## fkb-3 – Peptidylprolyl isomerase in Caenorhabditis elegans [O16309]

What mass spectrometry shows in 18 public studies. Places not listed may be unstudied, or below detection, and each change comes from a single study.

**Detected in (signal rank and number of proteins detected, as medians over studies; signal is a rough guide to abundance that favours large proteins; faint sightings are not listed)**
- larva; rank 610 of 3300 (1 study)
- whole animal; rank 1300 of 5000 (3 studies, 500 to 1600)
- whole body; rank 1300 of 5100 (4 studies, 1000 to 1800)
- young adult; rank 1400 of 4900 (3 studies, 770 to 1800)
- dauer larva; rank 1200 of 3100 (1 study)
- L4 larva; rank 1000 of 1700 (1 study)
- whole organism; rank 1700 of 4500 (5 studies, 1400 to 2200)
- adult worm; rank 1100 of 2100 (1 study)

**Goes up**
- L3 larvae (exiting dauer) vs dauer larvae — whole daf-2(e1370) mutant Caenorhabditis elegans larvae — 3.8x (n=3)

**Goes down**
- adult day 10 vs adult day 1 — single whole adult Caenorhabditis elegans worms — 2.2x (n=10)
- adult day 10 vs adult day 5 — single whole adult Caenorhabditis elegans worms — 2.4x (n=10)
- day 5 vs day 1 of adulthood, wild type — whole adult C. elegans worms — 1.8x (n=4)
- day 15 vs day 1 of adulthood, wild type — whole adult C. elegans worms — 2.5x (n=4)
- daf-2(e1370) vs wild type, both at day 15 of adulthood — whole adult C. elegans worms — 1.7x (n=4)
- adult day 12 vs adult day 2, both control RNAi — whole adult Caenorhabditis elegans worms fed E. coli HT115 — 4.5x (n=5)
- cisplatin (300 ug/ml, 6 h) vs untreated — 1-day-old adult Caenorhabditis elegans wild-type worms — 1.5x (n=4)
- cisplatin (300 ug/ml, 6 h) vs untreated, in sek-1 mutants — 1-day-old adult Caenorhabditis elegans sek-1 mutant worms — 1.8x (n=4)